Title: PC 38:2

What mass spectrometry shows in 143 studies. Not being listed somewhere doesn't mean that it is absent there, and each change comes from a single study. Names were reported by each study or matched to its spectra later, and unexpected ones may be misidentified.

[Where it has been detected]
- blood plasma (Homo sapiens): 17 studies
- liver (Mus musculus): 13 studies
- blood plasma (Mus musculus): 11 studies
- blood serum (Homo sapiens): 4 studies
- heart (Mus musculus): 4 studies
- cerebral cortex (Mus musculus): 4 studies
- blood serum (Mus musculus): 4 studies
- blood plasma (Rattus norvegicus): 4 studies
- kidney (Mus musculus): 3 studies
- skeletal muscle (Mus musculus): 3 studies
- cecal contents (Mus musculus): 3 studies
- retina (Mus musculus): 3 studies
- sciatic nerve (Mus musculus): 3 studies
- head (Drosophila melanogaster): 2 studies
- breast cancer cell lines (Homo sapiens): 2 studies
- kidney cancer cell lines (Homo sapiens): 2 studies
- liver cancer cell lines (Homo sapiens): 2 studies
- prostate cancer cell lines (Homo sapiens): 2 studies
- stomach cancer cell lines (Homo sapiens): 2 studies
- thyroid cancer cells (Homo sapiens): 2 studies
- urinary tract cancer cells (Homo sapiens): 2 studies
- subcutaneous adipose tissue (Homo sapiens): 2 studies
- white adipose tissue (Homo sapiens): 2 studies
- Huh-7 Lok cells (Homo sapiens): 2 studies
- feces (Homo sapiens): 2 studies
- C2C12 cells (Mus musculus): 2 studies
- ear skin (Mus musculus): 2 studies
- peritoneal macrophages (Mus musculus): 2 studies
- bone marrow-derived macrophages (Mus musculus): 2 studies
- basal ganglia (Mus musculus): 2 studies
- cerebellum (Mus musculus): 2 studies
- hippocampus (Mus musculus): 2 studies
- hypothalamus (Mus musculus): 2 studies
- medulla (Mus musculus): 2 studies
- midbrain (Mus musculus): 2 studies
- olfactory bulb (Mus musculus): 2 studies
- pons (Mus musculus): 2 studies
- thalamus (Mus musculus): 2 studies
- lung airways (Mus musculus): 2 studies
- liver (Rattus norvegicus): 2 studies
- eggs (Aedes albopictus): 1 study
- bulb (Allium sativum): 1 study
- shoot (Arabidopsis thaliana): 1 study
- leaf (Arabidopsis thaliana): 1 study
- root (Arabidopsis thaliana): 1 study
- uterine flush (Bos taurus): 1 study
- duodenum (Canis lupus familiaris): 1 study
- ileum (Canis lupus familiaris): 1 study
- blood plasma (Canis lupus familiaris): 1 study
- skeletal muscle (Danio rerio): 1 study
- fruit (Fragaria x ananassa): 1 study
- autonomic ganglia cancer cell lines (Homo sapiens): 1 study
- biliary tract cancer cell lines (Homo sapiens): 1 study
- bone cancer cell lines (Homo sapiens): 1 study
- central nervous system cancer cell lines (Homo sapiens): 1 study
- endometrium cancer cell lines (Homo sapiens): 1 study
- haematopoietic and lymphoid cancer cell lines (Homo sapiens): 1 study
- large intestine cancer cell lines (Homo sapiens): 1 study
- lung cancer cell lines (Homo sapiens): 1 study
- esophagus cancer cell lines (Homo sapiens): 1 study
- ovary cancer cell lines (Homo sapiens): 1 study
- pancreas cancer cell lines (Homo sapiens): 1 study
- pleura cancer cell lines (Homo sapiens): 1 study
- salivary gland cancer cell lines (Homo sapiens): 1 study
- skin cancer cell lines (Homo sapiens): 1 study
- soft tissue cancer cell lines (Homo sapiens): 1 study
- upper aerodigestive tract cancer cell lines (Homo sapiens): 1 study
- MDA-MB-468 cells (Homo sapiens): 1 study
- visceral adipose tissue (Homo sapiens): 1 study
- SKOV3IP1 cells (Homo sapiens): 1 study
- urine (Homo sapiens): 1 study
- bronchoalveolar lavage fluid (Homo sapiens): 1 study
- Huh7 cells (Homo sapiens): 1 study
- vitreous humor (Homo sapiens): 1 study
- pancreatic cyst fluid (Homo sapiens): 1 study
- skeletal muscle (Homo sapiens): 1 study
- muscle (Homo sapiens): 1 study
- AML cell lines (Homo sapiens): 1 study
- B-cell ALL cell lines (Homo sapiens): 1 study
- B-cell lymphoma cell lines (Homo sapiens): 1 study
- CML cell lines (Homo sapiens): 1 study
- Ewing sarcoma cell lines (Homo sapiens): 1 study
- T-cell ALL cell lines (Homo sapiens): 1 study
- T-cell lymphoma cell lines (Homo sapiens): 1 study
- bile duct cancer cell lines (Homo sapiens): 1 study
- chondrosarcoma cell lines (Homo sapiens): 1 study
- colorectal cancer cell lines (Homo sapiens): 1 study
- endometrial cancer cell lines (Homo sapiens): 1 study
- esophageal cancer cell lines (Homo sapiens): 1 study
- giant cell tumor cells (Homo sapiens): 1 study
- glioma cells (Homo sapiens): 1 study
- other leukemia cell lines (Homo sapiens): 1 study
- NSCLC cell lines (Homo sapiens): 1 study
- small cell lung cancer cells (Homo sapiens): 1 study
- Burkitt lymphoma cell lines (Homo sapiens): 1 study
- diffuse large B-cell lymphoma cell lines (Homo sapiens): 1 study
- Hodgkin lymphoma cell lines (Homo sapiens): 1 study
- medulloblastoma cell lines (Homo sapiens): 1 study
- melanoma cell lines (Homo sapiens): 1 study
- mesothelioma cell lines (Homo sapiens): 1 study
- multiple myeloma cells (Homo sapiens): 1 study
- neuroblastoma cell lines (Homo sapiens): 1 study
- osteosarcoma cell lines (Homo sapiens): 1 study
- ovarian cancer cell lines (Homo sapiens): 1 study
- pancreatic cancer cell lines (Homo sapiens): 1 study
- soft tissue sarcoma cells (Homo sapiens): 1 study
- upper aerodigestive cancer cells (Homo sapiens): 1 study
- K562 cells (Homo sapiens): 1 study
- iPSC-derived cardiomyocytes (Homo sapiens): 1 study
- BT-549 cells (Homo sapiens): 1 study
- CD4+ T cells (Homo sapiens): 1 study
- jejunum lumen (Homo sapiens): 1 study
- liver (Homo sapiens): 1 study
- esophagus (Homo sapiens): 1 study
- prostate (Homo sapiens): 1 study
- 22Rv1 cells (Homo sapiens): 1 study
- BE(1)N cells (Homo sapiens): 1 study
- BE(2) cells (Homo sapiens): 1 study
- CHLA-122 cells (Homo sapiens): 1 study
- CHLA-136 cells (Homo sapiens): 1 study
- CHLA-15 cells (Homo sapiens): 1 study
- CHLA-20 cells (Homo sapiens): 1 study
- COG-N-144 cells (Homo sapiens): 1 study
- COG-N-145 cells (Homo sapiens): 1 study
- hepatocytes (Homo sapiens): 1 study
- umbilical cord blood plasma (Homo sapiens): 1 study
- cord blood plasma (Homo sapiens): 1 study
- brain organoids (Homo sapiens): 1 study
- HepG2 cells (Homo sapiens): 1 study
- prostate cell lines (Homo sapiens): 1 study
- adipose stem cells (Homo sapiens): 1 study
- HEK293T cells (Homo sapiens): 1 study
- thyroid (Homo sapiens): 1 study
- A375 cells (Homo sapiens): 1 study
- MIA PaCa-2 cells (Homo sapiens): 1 study
- frontal cortex (Homo sapiens): 1 study
- blood (Homo sapiens): 1 study
- foreskin fibroblasts (Homo sapiens with human cytomegalovirus): 1 study
- foreskin fibroblasts (Homo sapiens): 1 study
- foreskin fibroblasts (Homo sapiens with Human betaherpesvirus 5): 1 study
- HT-1080 cells (Homo sapiens): 1 study
- A549 cells (Homo sapiens): 1 study
- leaf (Lactuca sativa): 1 study
- fruit (Malus domestica): 1 study
- juvenile whole animal (Metacarcinus magister): 1 study
- adrenal gland (Mus musculus): 1 study
- brown adipose tissue (Mus musculus): 1 study
- eye (Mus musculus): 1 study
- small intestine (Mus musculus): 1 study
- testis (Mus musculus): 1 study
- white adipose tissue (Mus musculus): 1 study
- embryonic fibroblasts (Mus musculus): 1 study
- embryonic stem cells (Mus musculus): 1 study
- induced pluripotent stem cells (Mus musculus): 1 study
- proximal small intestine (Mus musculus): 1 study
- distal small intestine (Mus musculus): 1 study
- dorsal root ganglion (Mus musculus): 1 study
- epididymal adipose tissue (Mus musculus): 1 study
- cecum (Mus musculus): 1 study
- cecum (Mus musculus with Bacteroides thetaiotaomicron): 1 study
- RAW264.7 cells (Mus musculus): 1 study
- entorhinal cortex (Mus musculus): 1 study
- primary visual cortex (Mus musculus): 1 study
- cortical neurons (Mus musculus): 1 study
- CH12 cells (Mus musculus): 1 study
- blood serum (Mus musculus with Toxoplasma gondii): 1 study
- brain (Mus musculus): 1 study
- spinal cord (Mus musculus): 1 study
- lung (Mus musculus): 1 study
- heart ventricle (Mus musculus): 1 study
- pancreatic tumor cancer cells (Mus musculus): 1 study
- feces (Mus musculus): 1 study
- CD4+ T cells (Mus musculus): 1 study
- portal vein plasma (Mus musculus): 1 study
- leaf (Ocimum basilicum): 1 study
- supraspinatus muscle (Rattus norvegicus): 1 study
- distal colon (Rattus norvegicus): 1 study
- colon (Rattus norvegicus): 1 study
- intestinal neoplasm (Rattus norvegicus): 1 study
- blood serum (Rattus norvegicus): 1 study
- hippocampus (Rattus norvegicus): 1 study
- gastrocnemius muscle (Rattus norvegicus): 1 study
- heart (Rattus norvegicus): 1 study
- kidney (Rattus norvegicus): 1 study
- lung (Rattus norvegicus): 1 study
- fruit (Solanum lycopersicum): 1 study
- cultured cells (Trypanosoma brucei brucei): 1 study
- feces (microbial community with Homo sapiens): 1 study

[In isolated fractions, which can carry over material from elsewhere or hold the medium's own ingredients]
- culture medium (Cricetulus griseus): 1 study
- blood plasma, HDL (Homo sapiens): 1 study
- skeletal muscle, mitochondria (Homo sapiens): 1 study
- frontal cortex, extracellular vesicles (Homo sapiens): 1 study
- RAW264.7 cells, dense microsomes (Mus musculus): 1 study
- RAW264.7 cells, mitochondria (Mus musculus): 1 study
- RAW264.7 cells, nucleus (Mus musculus): 1 study
- RAW264.7 cells, plasma membrane (Mus musculus): 1 study
- skeletal muscle, mitochondria (Mus musculus): 1 study
- gastrocnemius muscle, mitochondria (Rattus norvegicus): 1 study
- kidney cortex, mitochondria (Rattus norvegicus): 1 study

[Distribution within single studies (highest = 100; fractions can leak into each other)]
- Mus musculus: medulla 100, pons 86, cerebellum 77, thalamus 68, down to hippocampus 38

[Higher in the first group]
- plasma of female mice with experimental autoimmune encephalomyelitis; lauric acid-rich diet vs normal chow, both with vehicle: 4.2x (n=9)
- blood serum of mice; whole-body Slc25a45 knockout vs control, both after 72 h at 6 C: 1.5x (n=7)
- cecal contents of C57BL/6J mice; high-fat diet (placebo water) vs chow diet: 3.7x (n=3)
- heart of 75-day-old mice; high fat diet vs control diet, in CHCHD10 S55L heterozygous mice: 1.7x (n=8)
- heart of 75-day-old mice; high fat diet vs control diet, in wild-type mice: 2.7x (n=8)
- heart of 75-day-old mice; CHCHD10 S55L mutant vs wild type, both on control diet: 1.8x (n=8)
- liver of female humanized PPARa mice; PFOA vs vehicle: 2.1x (n=6)
- liver of male humanized PPARa mice; PFOA vs vehicle: 2.1x (n=5)
- skeletal muscle of 8-10 week old male C57BL/6J mice; Fads2 knockout vs wild type: 1.6x (n=3)
- testis of 8-10 week old male C57BL/6J mice; Fads2 knockout vs wild type: 4.7x (n=3)

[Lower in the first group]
- plasma of 36-week-old non-obese diabetic (NOD) mice; diabetic (type 1 diabetes) vs non-diabetic: 1.6x (n=30)
- blood plasma of mice; db/db diabetic vs db/m control: 1.7x (n=5)
- blood plasma of fasted adult Beagle dogs in the prednisolone study; prednisolone (3 days) vs before treatment: 1.5x (n=8)
- blood plasma of B16F10 melanoma-bearing C57BL/6 mice; SCD inhibitor CAY10566 vs vehicle, both on low oleic acid diet: 1.5x (n=6)
- blood plasma of 26-week-old female mice; alkylglycerol diet vs standard chow, in dilated cardiomyopathy: 1.7x (n=7)
- blood plasma of 26-week-old female mice; alkylglycerol diet vs standard chow, in non-transgenic mice: 2.2x (n=11)
- blood plasma of 26-week-old male mice; alkylglycerol diet vs standard chow, in dilated cardiomyopathy: 1.9x (n=8)
- blood plasma of adult male FVB/NJ mice; streptozotocin-induced diabetes (16 weeks) vs non-diabetic vehicle: 1.9x (n=6)
- serum of adult male C57BL/6 mice; high-fat diet vs chow diet, both with plain water: 2x (n=11)
- brain of Plp1-iCKO-Myrf mice; Cre-positive (Myrf loss) vs Cre-negative, 12 weeks after tamoxifen: 1.9x (n=5)
- brain of Plp1-iCKO-Myrf mice; Cre-positive (Myrf loss) vs Cre-negative, 18 weeks after tamoxifen: 1.7x (n=6)
- intracellular metabolites of Sinorhizobium meliloti Rm2011 cells grown in M9 minimal medium with sucrose; pSymA deletion vs wild type: 2.4x (n=5)
- human MDA-MB-468 breast cancer cells; 370 µM homocysteine for 48 h vs 100 µM methionine at 0 h: 2.2x (n=4)
- spinal cord of Plp1-iCKO-Myrf mice; Cre-positive (Myrf loss) vs Cre-negative, 12 weeks after tamoxifen: 12x (n=5)
- spinal cord of Plp1-iCKO-Myrf mice; Cre-positive (Myrf loss) vs Cre-negative, 18 weeks after tamoxifen: 24x (n=8)
- spinal cord of Plp1-iCKO-Myrf mice; Cre-positive (Myrf loss) vs Cre-negative, 24 weeks after tamoxifen: 7.1x (n=3)

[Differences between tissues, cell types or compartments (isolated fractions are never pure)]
- Mus musculus; bone marrow-derived macrophages vs resident peritoneal macrophages: 4x lower (n=6)
- Mus musculus; cerebellum vs cerebral cortex, both 16 weeks old: 2.3x higher (n=16)
- brain regions of 92-week-old wild-type C57BL/6N mice; cerebellum vs cerebral cortex: 1.7x higher (n=16)